## Drosophila melanogaster midgut 2 h after puparium formation compared with puparium formation

Midguts of w1118 Drosophila melanogaster taken 2 h after puparium formation were compared with midguts at puparium formation. During this early prepupal period the larval midgut begins to be degraded by autophagy-dependent cell death, which relies on lysosomal function.

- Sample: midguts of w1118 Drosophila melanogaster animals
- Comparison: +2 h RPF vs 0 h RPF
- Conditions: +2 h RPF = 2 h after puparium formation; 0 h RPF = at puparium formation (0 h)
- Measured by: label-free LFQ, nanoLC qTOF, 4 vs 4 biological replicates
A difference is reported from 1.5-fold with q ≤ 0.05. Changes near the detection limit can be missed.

Of 2358 proteins compared, 17 were higher and 29 lower in “+2 h RPF” than in “0 h RPF”.

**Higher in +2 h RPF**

| gene | name | fold |
| --- | --- | --- |
| Dmel\CG18179 | RE53819p | 5.4× |
| Dmel\CG34301 | GEO11065p1 | 3.9× |
| Vha100-4 | V-type proton ATPase subunit a | 3.8× |
| CAH1 | Carbonic anhydrase 1 | 2.7× |
| Dmel\CG12519 | GEO09638p1 | 1.9× |
| Galk | GH11113p | 1.8× |
| RNaseX25 | DmRNase-66B protein | 1.8× |
| shg | DE-cadherin | 1.7× |
| Cyp6a13 | Probable cytochrome P450 6a13 | 1.6× |
| Dmel\CG6012 | MIP25013p | 1.6× |
| Pen | Importin subunit alpha | 1.6× |
| mfas | MIP15217p | 1.6× |
| Ccp84Ae | Ccp84Ae | 1.6× |
| Taz | Tafazzin | 1.6× |
| fax | Failed axon connections | 1.5× |
| GstT3 | Glutathione S transferase T3, isoform A | 1.5× |
| kcc | Kazachoc, isoform A | 1.5× |

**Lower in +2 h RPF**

| gene name | protein | fold |
| --- | --- | --- |
| Q9VDT3 | CG4562, isoform A | 6.8× |
| Cpr49Ag | Cuticular protein 49Ag | 6.1× |
| CG7953 | CG7953-PA | 5.1× |
| Dmel\CG7298 | Chitin-binding type-2 domain-containing protein | 4× |
| Dmel\CG7017 | CG7017, isoform A | 3.7× |
| CG8997 | CG8997 protein | 3× |
| gammaTry/deltaTry | Trypsin gamma | 2.9× |
| Dmel\CG15818 | LP02603p | 2.7× |
| betaTry | Trypsin beta | 2.5× |
| Dmel\CG9021 | CG9021, isoform A | 2.5× |
| qua | Villin-like protein quail | 2.5× |
| Dmel\CG10912 | GH07575p | 2.2× |
| yip7 | Machete | 2.1× |
| Jon65Aiii | GH01508p | 2.1× |
| Jon25Bii | Jonah 25Bii, isoform A | 2.1× |
| fon | Fondue, isoform A | 2× |
| Cyp304a1 | Probable cytochrome P450 304a1 | 2× |
| GstT4 | GH16740p | 1.8× |
| Kaz-m1 | Enhancer of split M1 protein | 1.8× |
| CG10062-RA | FXNA-like protease | 1.7× |
| Dmel\CG10237 | MIP27352p | 1.7× |
| M9PHQ1 | CG1718, isoform D | 1.7× |
| CG3523-RA | Fatty acid synthase 1, isoform C | 1.6× |
| BcDNA:RE47447 | RE47447p | 1.6× |
| Dmel\CG11162 | Fatty acid hydroxylase domain-containing protein | 1.5× |
| Jon65Aiv | Jonah 65Aiv | 1.5× |
| Muc55B | RE37683p | 1.5× |
| AcCoAS | Acetyl-coenzyme A synthetase | 1.5× |
| Clect27 | C-type lectin 27kD, isoform A | 1.5× |

Digestive trypsins and Jonah proteases keep declining, as do chitin-binding and cuticular proteins such as Cuticular protein 49Ag. Among the increases are a V-type ATPase a subunit (Vha100-4), carbonic anhydrase 1 and DE-cadherin.